**EGM_11898, NAD(P)H dehydrogenase [quinone] 1, Macaca fascicularis**

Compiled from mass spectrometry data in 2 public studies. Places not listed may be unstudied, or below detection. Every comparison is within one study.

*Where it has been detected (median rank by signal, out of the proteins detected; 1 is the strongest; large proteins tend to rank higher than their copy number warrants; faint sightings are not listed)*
• spinal cord | rank 740 of 5200 (1 study)
• cerebral cortex | rank 1400 of 5300 (1 study)
• liver | rank 2500 of 4300 (1 study)